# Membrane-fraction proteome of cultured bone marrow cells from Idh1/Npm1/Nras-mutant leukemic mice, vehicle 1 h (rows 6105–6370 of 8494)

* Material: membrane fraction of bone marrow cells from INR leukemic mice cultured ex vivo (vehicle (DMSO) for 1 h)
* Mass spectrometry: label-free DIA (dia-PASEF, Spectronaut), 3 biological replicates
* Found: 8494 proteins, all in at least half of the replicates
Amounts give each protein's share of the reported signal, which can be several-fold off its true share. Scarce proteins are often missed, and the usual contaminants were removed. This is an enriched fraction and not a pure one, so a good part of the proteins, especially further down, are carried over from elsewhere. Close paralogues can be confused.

| symbol | protein id | protein name | amount (ppm) | usual location |
| --- | --- | --- | --- | --- |
| Rabgef1 | Q9JM13 | Rab5 GDP/GTP exchange factor | 7.8 | cytoplasm and early endosome |
| Arl5c | Q6P068 | ADP-ribosylation factor-like protein 5C | 7.8 |  |
| Tbxa2r | P30987 | Thromboxane A2 receptor | 7.8 | cell membrane |
| Atg16l1 | Q8C0J2 | Autophagy-related protein 16-1 | 7.8 | cytoplasm and preautophagosomal structure membrane |
| Stambpl1 | Q76N33 | AMSH-like protease | 7.8 |  |
| Mmadhc | Q99LS1 | Cobalamin trafficking protein CblD | 7.8 | cytoplasm and mitochondrion |
| Pggt1b | Q8BUY9 | Geranylgeranyl transferase type-1 subunit beta | 7.8 |  |
| Akap8l | Q9R0L7 | A-kinase anchor protein 8-like | 7.8 | nucleus and pml body |
| Slc25a36 | Q922G0 | Solute carrier family 25 member 36 | 7.8 | mitochondrion |
| Mefv | Q9JJ26 | Pyrin | 7.8 | cytoplasm and cytoskeleton |
| Ubqln4 | Q99NB8 | Ubiquilin-4 | 7.8 | nucleus and cytoplasm |
| Kntc1 | Q8C3Y4 | Kinetochore-associated protein 1 | 7.8 | cytoplasm and nucleus |
| Fitm2 | P59266 | Acyl-coenzyme A diphosphatase FITM2 | 7.7 | endoplasmic reticulum |
| Plekhm1 | Q7TSI1 | Pleckstrin homology domain-containing family M member 1 | 7.7 | autolysosome membrane and endosome membrane |
| Armc6 | Q8BNU0 | Armadillo repeat-containing protein 6 | 7.7 |  |
| Trappc14 | Q3UTZ3 | Trafficking protein particle complex subunit 14 | 7.7 | cytoplasm and cytoskeleton |
| Tspan32 | Q9JHH2 | Tetraspanin-32 | 7.7 | membrane |
| Hspbap1 | Q8BK58 | HSPB1-associated protein 1 | 7.7 | cytoplasm |
| Carm1 | Q9WVG6 | Histone-arginine methyltransferase CARM1 | 7.7 | nucleus and cytoplasm |
| Gtf2ird2 | Q99NI3 | General transcription factor II-I repeat domain-containing protein 2 | 7.7 | nucleus |
| Notch1 | Q01705 | Neurogenic locus notch homolog protein 1 | 7.7 | cell membrane and late endosome membrane |
| Nckipsd | Q9ESJ4 | NCK-interacting protein with SH3 domain | 7.7 | nucleus |
| Naip2 | Q9QUK4 | Baculoviral IAP repeat-containing protein 1b | 7.7 |  |
| Cip2a | Q8BWY9 | Protein CIP2A | 7.7 | cytoplasm and chromosome |
| Zc3h3 | Q8CHP0 | Zinc finger CCCH domain-containing protein 3 | 7.7 | nucleus |
| Cdc34 | Q8CFI2 | Ubiquitin-conjugating enzyme E2 R1 | 7.7 | cytoplasm and nucleus |
| Ascc1 | Q9D8Z1 | Activating signal cointegrator 1 complex subunit 1 | 7.7 | nucleus |
| Tpx2 | A2APB8 | Targeting protein for Xklp2 | 7.7 | nucleus and cytoplasm |
| Ublcp1 | Q8BGR9 | Ubiquitin-like domain-containing CTD phosphatase 1 | 7.7 | nucleus |
| Eif2ak4 | Q9QZ05 | eIF-2-alpha kinase GCN2 | 7.7 | cytoplasm |
| Dnajb9 | Q9QYI6 | DnaJ homolog subfamily B member 9 | 7.7 | endoplasmic reticulum |
| Rasgrp4 | Q8BTM9 | RAS guanyl-releasing protein 4 | 7.7 | cytoplasm and cell membrane |
| Cdca2 | Q14B71 | Cell division cycle-associated protein 2 | 7.7 | nucleus |
| Myb | P06876 | Transcriptional activator Myb | 7.7 | nucleus |
| Prss30 | Q9QYZ9 | Serine protease 30 | 7.7 | cell membrane |
| Rab3a | P63011 | Ras-related protein Rab-3A | 7.6 | cytoplasm and cytosol |
| Sh2d3c | Q9QZS8 | SH2 domain-containing protein 3C | 7.6 | cytoplasm and cell membrane |
| Gins1 | Q9CZ15 | DNA replication complex GINS protein PSF1 | 7.6 | nucleus and chromosome |
| Map3k11 | Q80XI6 | Mitogen-activated protein kinase kinase kinase 11 | 7.6 | cytoplasm and cytoskeleton |
| Ctdspl | P58465 | CTD small phosphatase-like protein | 7.6 | nucleus |
| Tmem201 | A2A8U2 | Transmembrane protein 201 | 7.6 | nucleus |
| Wdr89 | Q9D0R9 | WD repeat-containing protein 89 | 7.6 |  |
| Pcsk7 | Q61139 | Proprotein convertase subtilisin/kexin type 7 | 7.6 | Golgi |
| Med10 | Q9CXU0 | Mediator of RNA polymerase II transcription subunit 10 | 7.6 | nucleus |
| Naa16 | Q9DBB4 | N-alpha-acetyltransferase 16, NatA auxiliary subunit | 7.6 |  |
| Khnyn | Q80U38 | Protein KHNYN | 7.6 |  |
| Naf1 | Q3UMQ8 | H/ACA ribonucleoprotein complex non-core subunit NAF1 | 7.6 | cytoplasm and nucleus |
| Inpp5j | P59644 | Phosphatidylinositol 4,5-bisphosphate 5-phosphatase A | 7.6 | cytoplasm |
| Rnf220 | Q6PDX6 | E3 ubiquitin-protein ligase Rnf220 | 7.6 | cytoplasm and nucleus |
| Pten | O08586 | Phosphatidylinositol 3,4,5-trisphosphate 3-phosphatase and dual-specificity protein phosphatase PTEN | 7.6 | cytoplasm and nucleus |
| Dtd2 | Q8BHA3 | D-aminoacyl-tRNA deacylase 2 | 7.6 | cytoplasm |
| Wwp1 | Q8BZZ3 | NEDD4-like E3 ubiquitin-protein ligase WWP1 | 7.6 | cytoplasm and cell membrane |
| Cnn3 | Q9DAW9 | Calponin-3 | 7.6 |  |
| Abcg2 | Q7TMS5 | Broad substrate specificity ATP-binding cassette transporter ABCG2 | 7.6 | cell membrane and apical cell membrane |
| Ccdc107 | Q9DCC3 | Coiled-coil domain-containing protein 107 | 7.6 | membrane |
| Dpysl3 | Q62188 | Dihydropyrimidinase-related protein 3 | 7.6 | cytoplasm and cell projection |
| Siva1 | O54926 | Apoptosis regulatory protein Siva | 7.6 | cytoplasm and nucleus |
| C1qc | Q02105 | Complement C1q subcomponent subunit C | 7.6 | secreted and cell surface |
| Dcun1d3 | Q8K0V2 | DCN1-like protein 3 | 7.5 | cell membrane and cytoplasm |
| Tk1 | P04184 | Thymidine kinase, cytosolic | 7.5 | cytoplasm |
| Tdrd7 | Q8K1H1 | Tudor domain-containing protein 7 | 7.5 | cytoplasm |
| Usp22 | Q5DU02 | Ubiquitin carboxyl-terminal hydrolase 22 | 7.5 | nucleus and cytoplasm |
| Rnf26 | Q8BUH7 | E3 ubiquitin-protein ligase RNF26 | 7.5 | endoplasmic reticulum |
| Thada | A8C756 | tRNA (32-2'-O)-methyltransferase regulator THADA | 7.5 |  |
| Msantd4 | Q91YU3 | Myb/SANT-like DNA-binding domain-containing protein 4 | 7.5 |  |
| Dnaaf5 | B9EJR8 | Dynein axonemal assembly factor 5 | 7.5 | cytoplasm and cytoplasmic granule |
| Q5XFZ0 | Q5XFZ0 | UPF0711 protein C18orf21 homolog | 7.5 |  |
| Nek6 | Q9ES70 | Serine/threonine-protein kinase Nek6 | 7.5 | cytoplasm and nucleus |
| Crls1 | Q80ZM8 | Cardiolipin synthase (CMP-forming) | 7.5 | mitochondrion |
| Wdr83os | Q6ZWX0 | PAT complex subunit Asterix | 7.5 | endoplasmic reticulum |
| Zzef1 | Q5SSH7 | Zinc finger ZZ-type and EF-hand domain-containing protein 1 | 7.5 |  |
| Ak6 | Q8VCP8 | Adenylate kinase isoenzyme 6 | 7.5 | cytoplasm and nucleus |
| Polg2 | Q9QZM2 | DNA polymerase subunit gamma-2 | 7.5 | mitochondrion |
| Fez2 | Q6TYB5 | Fasciculation and elongation protein zeta-2 | 7.5 |  |
| Tspan13 | Q9D8C2 | Tetraspanin-13 | 7.5 | membrane |
| Metrnl | Q8VE43 | Meteorin-like protein | 7.5 | secreted |
| Stard5 | Q9EPQ7 | StAR-related lipid transfer protein 5 | 7.5 |  |
| Septin4 | P28661 | Septin-4 | 7.5 | cytoplasm and cell projection |
| Nab1 | Q61122 | NGFI-A-binding protein 1 | 7.5 | nucleus |
| Bach1 | P97302 | Transcription regulator protein BACH1 | 7.5 | nucleus |
| Prmt3 | Q922H1 | Protein arginine N-methyltransferase 3 | 7.5 | cytoplasm and cytosol |
| Kiaa0513 | Q8R0A7 | Uncharacterized protein KIAA0513 | 7.5 |  |
| Nsrp1 | Q5NCR9 | Nuclear speckle splicing regulatory protein 1 | 7.5 | nucleus |
| Rnf31 | Q924T7 | E3 ubiquitin-protein ligase RNF31 | 7.5 | cytoplasm |
| Gclc | P97494 | Glutamate--cysteine ligase catalytic subunit | 7.4 |  |
| Acvr1b | Q61271 | Activin receptor type-1B | 7.4 | cell membrane |
| Dock6 | Q8VDR9 | Dedicator of cytokinesis protein 6 | 7.4 | cytoplasm and perinuclear region |
| Gale | Q8R059 | UDP-glucose 4-epimerase | 7.4 |  |
| Cnnm2 | Q3TWN3 | Metal transporter CNNM2 | 7.4 | cell membrane |
| Hacd4 | A2AKM2 | Very-long-chain (3R)-3-hydroxyacyl-CoA dehydratase 4 | 7.4 | endoplasmic reticulum |
| Tubb3 | Q9ERD7 | Tubulin beta-3 chain | 7.4 | cytoplasm and cytoskeleton |
| C1qb | P14106 | Complement C1q subcomponent subunit B | 7.4 | secreted and cell surface |
| Tjap1 | Q9DCD5 | Tight junction-associated protein 1 | 7.4 | Golgi and cell junction |
| Stard4 | Q99JV5 | StAR-related lipid transfer protein 4 | 7.4 |  |
| Aff1 | O88573 | AF4/FMR2 family member 1 | 7.4 | nucleus |
| Fbxo38 | Q8BMI0 | F-box only protein 38 | 7.4 | cytoplasm and cytosol |
| Map3k5 | O35099 | Mitogen-activated protein kinase kinase kinase 5 | 7.4 | cytoplasm and endoplasmic reticulum |
| Bri3 | P28662 | Membrane protein BRI3 | 7.4 | lysosome and cytoplasm |
| Tet3 | Q8BG87 | Methylcytosine dioxygenase TET3 | 7.4 | nucleus and chromosome |
| Cd7 | P50283 | T-cell antigen CD7 | 7.4 | membrane |
| Prdm10 | Q3UTQ7 | PR domain zinc finger protein 10 | 7.4 | nucleus |
| Dph5 | Q9CWQ0 | Diphthine methyl ester synthase | 7.4 |  |
| Il7r | P16872 | Interleukin-7 receptor subunit alpha | 7.4 | membrane |
| Kif4 | P33174 | Chromosome-associated kinesin KIF4 | 7.4 | nucleus and chromosome |
| Haus4 | Q8BFT2 | HAUS augmin-like complex subunit 4 | 7.4 | cytoplasm and cytoskeleton |
| Gtpbp8 | Q9CY28 | GTP-binding protein 8 | 7.4 |  |
| Rnf168 | Q80XJ2 | E3 ubiquitin-protein ligase RNF168 | 7.4 | nucleus |
| Gabarapl1 | Q8R3R8 | Gamma-aminobutyric acid receptor-associated protein-like 1 | 7.4 | cytoplasmic vesicle and autophagosome |
| P01896 | P01896 | H-2 class I histocompatibility antigen, alpha chain | 7.3 | cell membrane |
| Tpst1 | O70281 | Protein-tyrosine sulfotransferase 1 | 7.3 | Golgi |
| Mterf3 | Q8R3J4 | Transcription termination factor 3, mitochondrial | 7.3 | mitochondrion |
| Nudcd3 | Q8R1N4 | NudC domain-containing protein 3 | 7.3 |  |
| Mgmt | P26187 | Methylated-DNA--protein-cysteine methyltransferase | 7.3 | nucleus |
| Clec5a | Q9R007 | C-type lectin domain family 5 member A | 7.3 | cell membrane |
| Znf280c | Q6P3Y5 | Zinc finger protein 280C | 7.3 | nucleus |
| Bloc1s3 | Q5U5M8 | Biogenesis of lysosome-related organelles complex 1 subunit 3 | 7.3 | cytoplasm |
| Fam219b | Q14DQ1 | Protein FAM219B | 7.3 |  |
| Fmnl3 | Q6ZPF4 | Formin-like protein 3 | 7.3 | cytoplasm and cell membrane |
| Q3TEI4 | Q3TEI4 | Uncharacterized protein C15orf39 homolog | 7.3 |  |
| Uprt | B1AVZ0 | Uracil phosphoribosyltransferase homolog | 7.3 | cytoplasm and nucleus |
| Fbxl4 | Q8BH70 | F-box/LRR-repeat protein 4 | 7.3 | cytoplasm and nucleus |
| Pias4 | Q9JM05 | E3 SUMO-protein ligase PIAS4 | 7.3 | nucleus and pml body |
| Ccnd3 | P30282 | G1/S-specific cyclin-D3 | 7.3 | nucleus and cytoplasm |
| Gpatch4 | Q3TFK5 | G patch domain-containing protein 4 | 7.3 |  |
| Fzd7 | Q61090 | Frizzled-7 | 7.3 | cell membrane and endosome membrane |
| Ttc19 | Q8CC21 | Tetratricopeptide repeat protein 19, mitochondrial | 7.3 | mitochondrion |
| Dctn5 | Q9QZB9 | Dynactin subunit 5 | 7.3 | cytoplasm and cytoskeleton |
| Pus7l | Q8CE46 | Pseudouridylate synthase PUS7L | 7.3 |  |
| Rnf167 | Q91XF4 | E3 ubiquitin-protein ligase RNF167 | 7.3 | lysosome and endosome membrane |
| Polr3c | Q9D483 | DNA-directed RNA polymerase III subunit RPC3 | 7.3 | nucleus |
| Lmtk2 | Q3TYD6 | Serine/threonine-protein kinase LMTK2 | 7.3 | membrane |
| Lrp6 | O88572 | Low-density lipoprotein receptor-related protein 6 | 7.3 | cell membrane and endoplasmic reticulum |
| Lifr | P42703 | Leukemia inhibitory factor receptor | 7.3 | cell membrane and secreted |
| Snupn | Q80W37 | Snurportin-1 | 7.3 | nucleus and cytoplasm |
| Stn1 | Q8K2X3 | CST complex subunit STN1 | 7.3 | nucleus and chromosome |
| Ctsk | P55097 | Cathepsin K | 7.3 | lysosome and secreted |
| Klf4 | Q60793 | Krueppel-like factor 4 | 7.3 | nucleus and cytoplasm |
| Cd300ld | Q8VCH2 | CMRF35-like molecule 5 | 7.3 | cell membrane |
| Pomt2 | Q8BGQ4 | Protein O-mannosyl-transferase 2 | 7.3 | endoplasmic reticulum |
| Znf771 | Q8BJ90 | Zinc finger protein 771 | 7.3 | nucleus |
| Rbl2 | Q64700 | Retinoblastoma-like protein 2 | 7.2 | nucleus |
| Slc43a3 | A2AVZ9 | Equilibrative nucleobase transporter 1 | 7.2 | basolateral cell membrane |
| Eef1akmt4-Ece2 | P0DPD9 | EEF1AKMT4-ECE2 readthrough transcript protein | 7.2 | Golgi and cytoplasmic vesicle |
| Adnp2 | Q8CHC8 | Activity-dependent neuroprotector homeobox protein 2 | 7.2 | nucleus |
| Myo5b | P21271 | Unconventional myosin-Vb | 7.2 | cytoplasm |
| Rc3h1 | Q4VGL6 | Roquin-1 | 7.2 | cytoplasm and p-body |
| Relb | Q04863 | Transcription factor RelB | 7.2 | nucleus and cytoplasm |
| Anapc10 | Q8K2H6 | Anaphase-promoting complex subunit 10 | 7.2 |  |
| Tespa1 | Q3U132 | Protein TESPA1 | 7.2 | cytoplasm and endoplasmic reticulum |
| Tram2 | Q924Z5 | Translocating chain-associated membrane protein 2 | 7.2 | membrane |
| Llph | Q9D945 | Protein LLP homolog | 7.2 | nucleus and nucleolus |
| Lamtor5 | Q9D1L9 | Ragulator complex protein LAMTOR5 | 7.2 | lysosome and cytoplasm |
| Mybpc2 | Q5XKE0 | Myosin-binding protein C, fast-type | 7.2 |  |
| Rasa2 | P58069 | Ras GTPase-activating protein 2 | 7.2 | cell membrane |
| Sulf2 | Q8CFG0 | Extracellular sulfatase Sulf-2 | 7.2 | endoplasmic reticulum and Golgi |
| Laptm5 | Q61168 | Lysosomal-associated transmembrane protein 5 | 7.2 | lysosome |
| Cp | Q61147 | Ceruloplasmin | 7.2 | secreted |
| Mib1 | Q80SY4 | E3 ubiquitin-protein ligase MIB1 | 7.2 | cytoplasm and cytoskeleton |
| Zyg11b | Q3UFS0 | Protein zyg-11 homolog B | 7.2 |  |
| Rai14 | Q9EP71 | Ankycorbin | 7.2 | cytoplasm and cytoskeleton |
| Med7 | Q9CZB6 | Mediator of RNA polymerase II transcription subunit 7 | 7.2 | nucleus |
| Sh3bp2 | Q06649 | SH3 domain-binding protein 2 | 7.2 |  |
| Slfn2 | Q9Z0I6 | Schlafen family member 2 | 7.2 | cytoplasm |
| Slc12a1 | P55014 | Solute carrier family 12 member 1 | 7.1 | apical cell membrane |
| Slc9b2 | Q5BKR2 | Sodium/hydrogen exchanger 9B2 | 7.1 | cell membrane and mitochondrion |
| Rassf3 | Q99P51 | Ras association domain-containing protein 3 | 7.1 | cytoplasm and cytoskeleton |
| Mlst8 | Q9DCJ1 | Target of rapamycin complex subunit LST8 | 7.1 | lysosome and cytoplasm |
| Tnfrsf21 | Q9EPU5 | Tumor necrosis factor receptor superfamily member 21 | 7.1 | cell membrane |
| Ccnl1 | Q52KE7 | Cyclin-L1 | 7.1 | nucleus and nucleoplasm |
| Il4r | P16382 | Interleukin-4 receptor subunit alpha | 7.1 | cell membrane and secreted |
| Gpt2 | Q8BGT5 | Alanine aminotransferase 2 | 7.1 |  |
| Camk2d | Q6PHZ2 | Calcium/calmodulin-dependent protein kinase type II subunit delta | 7.1 | cell membrane and sarcolemma |
| Twnk | Q8CIW5 | Twinkle mtDNA helicase | 7.1 | mitochondrion |
| Lyset | Q8BH26 | Lysosomal enzyme trafficking factor | 7.1 | Golgi |
| Tgfbrap1 | Q3UR70 | Transforming growth factor-beta receptor-associated protein 1 | 7.1 | cytoplasm and early endosome |
| Slc25a42 | Q8R0Y8 | Mitochondrial coenzyme A transporter SLC25A42 | 7.1 | mitochondrion |
| Nlrp1a | Q2LKU9 | NACHT, LRR and PYD domains-containing protein 1a | 7.1 | cytoplasm and cytosol |
| Pde3b | Q61409 | cGMP-inhibited 3',5'-cyclic phosphodiesterase 3B | 7.1 | membrane |
| Ube3b | Q9ES34 | Ubiquitin-protein ligase E3B | 7.1 | postsynaptic density |
| Ercc2 | O08811 | General transcription and DNA repair factor IIH helicase subunit XPD | 7.1 | nucleus and cytoplasm |
| Scaf4 | Q7TSH6 | SR-related and CTD-associated factor 4 | 7.1 | nucleus |
| Rnaseh1 | O70338 | Ribonuclease H1 | 7 | cytoplasm |
| Yrdc | Q3U5F4 | Threonylcarbamoyl-AMP synthase | 7 | cytoplasm and mitochondrion |
| Haus1 | Q8BHX1 | HAUS augmin-like complex subunit 1 | 7 | cytoplasm and cytoskeleton |
| Pole | Q9WVF7 | DNA polymerase epsilon catalytic subunit A | 7 | nucleus |
| Cldnd1 | Q9CQX5 | Claudin domain-containing protein 1 | 7 | cell junction and tight junction |
| Arih2 | Q9Z1K6 | E3 ubiquitin-protein ligase ARIH2 | 7 | nucleus and cytoplasm |
| Mef2a | Q60929 | Myocyte-specific enhancer factor 2A | 7 | nucleus |
| Gpalpp1 | Q69ZC8 | GPALPP motifs-containing protein 1 | 7 |  |
| Pnisr | A2AJT4 | Arginine/serine-rich protein PNISR | 7 | nucleus |
| Coil | Q5SU73 | Coilin | 7 | nucleus and cajal body |
| Herpud2 | Q9JJC9 | Homocysteine-responsive endoplasmic reticulum-resident ubiquitin-like domain member 2 protein | 7 | membrane |
| Birc2 | Q62210 | Baculoviral IAP repeat-containing protein 2 | 7 | cytoplasm and nucleus |
| Kctd10 | Q922M3 | BTB/POZ domain-containing adapter for CUL3-mediated RhoA degradation protein 3 | 7 | nucleus |
| Gpr171 | Q8BG55 | G-protein coupled receptor 171 | 7 | cell membrane |
| Tent5a | D3Z5S8 | Terminal nucleotidyltransferase 5A | 7 | cytoplasm |
| Lmbrd2 | Q8C561 | G-protein coupled receptor-associated protein LMBRD2 | 7 | cell membrane |
| Bcr | Q6PAJ1 | Breakpoint cluster region protein | 7 | postsynaptic density and cell projection |
| Prkx | Q922R0 | cAMP-dependent protein kinase catalytic subunit PRKX | 7 | cytoplasm and nucleus |
| Tmco4 | Q91WU4 | Transmembrane and coiled-coil domain-containing protein 4 | 7 | membrane |
| Ciao3 | Q7TMW6 | Cytosolic iron-sulfur assembly component 3 | 7 |  |
| Prrc2b | Q7TPM1 | Protein PRRC2B | 7 |  |
| Slc7a6os | Q7TPE5 | Probable RNA polymerase II nuclear localization protein SLC7A6OS | 7 | cytoplasm and nucleus |
| Banp | Q8VBU8 | Protein BANP | 7 | nucleus and cytoplasm |
| Nr2c1 | Q505F1 | Nuclear receptor subfamily 2 group C member 1 | 7 | nucleus and pml body |
| Ptp4a3 | Q9D658 | Protein tyrosine phosphatase type IVA 3 | 7 | cell membrane and early endosome |
| Baiap2 | Q8BKX1 | BAR/IMD domain-containing adapter protein 2 | 6.9 | cytoplasm and membrane |
| Tbc1d9 | Q3UYK3 | TBC1 domain family member 9 | 6.9 |  |
| Ifi205a | Q8CGE8 | Interferon-activable protein 205-A | 6.9 | nucleus |
| Adissp | Q9D1K7 | Adipose-secreted signaling protein | 6.9 | secreted |
| Hivep1 | Q03172 | Zinc finger protein 40 | 6.9 | nucleus |
| Serpinb6 | Q60854 | Serpin B6 | 6.9 | cytoplasm |
| Tnf | P06804 | Tumor necrosis factor | 6.9 | cell membrane and membrane |
| Bcl2l14 | Q9CPT0 | Apoptosis facilitator Bcl-2-like protein 14 | 6.9 | cytoplasm |
| Gstt3 | Q99L20 | Glutathione S-transferase theta-3 | 6.9 | cytoplasm |
| Spint1 | Q9R097 | Kunitz-type protease inhibitor 1 | 6.9 | secreted and cytoplasm |
| rp9 | P97762 | Retinitis pigmentosa 9 protein homolog | 6.9 | nucleus |
| Rbsn | Q80Y56 | Rabenosyn-5 | 6.9 | cell membrane and early endosome membrane |
| Tinf2 | Q9QXG9 | TERF1-interacting nuclear factor 2 | 6.9 | nucleus and chromosome |
| Sfr1 | Q8BP27 | Swi5-dependent recombination DNA repair protein 1 homolog | 6.9 | nucleus |
| Dnajc28 | Q8VCE1 | DnaJ homolog subfamily C member 28 | 6.9 |  |
| Med22 | Q62276 | Mediator of RNA polymerase II transcription subunit 22 | 6.9 | nucleus |
| Ccnyl1 | D3YUJ3 | Cyclin-Y-like protein 1 | 6.9 | cell membrane |
| Rpusd2 | Q149F1 | Pseudouridylate synthase RPUSD2 | 6.9 |  |
| Mprip | P97434 | Myosin phosphatase Rho-interacting protein | 6.9 | cytoplasm and cytoskeleton |
| Pcnx3 | Q8VI59 | Pecanex-like protein 3 | 6.9 | membrane |
| R3hdm2 | Q80TM6 | R3H domain-containing protein 2 | 6.9 | nucleus |
| Orc6 | Q9WUJ8 | Origin recognition complex subunit 6 | 6.9 | nucleus |
| Hlcs | Q920N2 | Biotin--protein ligase | 6.9 | cytoplasm and mitochondrion |
| Znf655 | Q9CZP3 | Zinc finger protein 655 | 6.9 | nucleus |
| Asf1a | Q9CQE6 | Histone chaperone ASF1A | 6.9 | nucleus and chromosome |
| Surf2 | P09926 | Surfeit locus protein 2 | 6.9 |  |
| Crtc2 | Q3U182 | CREB-regulated transcription coactivator 2 | 6.9 | cytoplasm and nucleus |
| Uxt | Q9WTZ0 | Protein UXT | 6.9 | cytoplasm and nucleus |
| Dock4 | P59764 | Dedicator of cytokinesis protein 4 | 6.9 | cell membrane and cytoplasm |
| Ppm1m | Q8BU27 | Protein phosphatase 1M | 6.8 | nucleus |
| Aebp2 | Q9Z248 | Zinc finger protein AEBP2 | 6.8 | nucleus |
| Engase | Q8BX80 | Cytosolic endo-beta-N-acetylglucosaminidase | 6.8 | cytoplasm and cytosol |
| Cdt1 | Q8R4E9 | DNA replication factor Cdt1 | 6.8 | nucleus and chromosome |
| DSCC1 | Q14AI0 | Sister chromatid cohesion protein DCC1 | 6.8 | nucleus |
| Dock7 | Q8R1A4 | Dedicator of cytokinesis protein 7 | 6.8 | cell projection and axon |
| Casp4 | P70343 | Caspase-4 | 6.8 | cytoplasm and cytosol |
| Cd300lg | Q1ERP8 | CMRF35-like molecule 9 | 6.8 | apical cell membrane and basolateral cell membrane |
| Alyref2 | Q9JJW6 | Aly/REF export factor 2 | 6.8 | nucleus and cytoplasm |
| Paqr7 | Q80ZE4 | Membrane progestin receptor alpha | 6.8 | cell membrane |
| Hemgn | Q9ERZ0 | Hemogen | 6.8 | nucleus |
| Slc50a1 | Q9CXK4 | Sugar transporter SWEET1 | 6.8 | Golgi and cell membrane |
| Ess2 | O70279 | Splicing factor ESS-2 homolog | 6.8 | nucleus |
| Nsmce1 | Q9D720 | Non-structural maintenance of chromosomes element 1 homolog | 6.8 | nucleus and chromosome |
| Sin3b | Q62141 | Paired amphipathic helix protein Sin3b | 6.8 | nucleus |
| Slc27a3 | O88561 | Long-chain fatty acid transport protein 3 | 6.8 | mitochondrion |
| Hira | Q61666 | Protein HIRA | 6.8 | nucleus and pml body |
| Nbr1 | P97432 | Next to BRCA1 gene 1 protein | 6.8 | cytoplasm and cytoplasmic vesicle |
| Slc22a3 | Q9WTW5 | Solute carrier family 22 member 3 | 6.8 | cell membrane and apical cell membrane |
| Arl6ip4 | Q9JM93 | ADP-ribosylation factor-like protein 6-interacting protein 4 | 6.8 | nucleus and nucleolus |
| Klf16 | P58334 | Krueppel-like factor 16 | 6.8 | nucleus |
| Naa35 | Q6PHQ8 | N-alpha-acetyltransferase 35, NatC auxiliary subunit | 6.8 | cytoplasm |
| Slc25a37 | Q920G8 | Mitoferrin-1 | 6.8 | mitochondrion |
| R3hcc1 | Q8BSI6 | R3H and coiled-coil domain-containing protein 1 | 6.8 |  |
| Ctu1 | Q99J10 | Cytoplasmic tRNA 2-thiolation protein 1 | 6.8 | cytoplasm |
| Gbp2 | Q9Z0E6 | Guanylate-binding protein 2 | 6.8 | cytoplasmic vesicle membrane and Golgi |
| Znf330 | Q922H9 | Zinc finger protein 330 | 6.8 | nucleus and nucleolus |
| Fbxl8 | Q8CIG9 | F-box/LRR-repeat protein 8 | 6.8 |  |
| Bcl11a | Q9QYE3 | BCL11 transcription factor A | 6.8 | cytoplasm and nucleus |
| Adcy3 | Q8VHH7 | Adenylate cyclase type 3 | 6.7 | cell membrane and cell projection |
| Znf12 | Q7TSI0 | Zinc finger protein 12 | 6.7 | nucleus |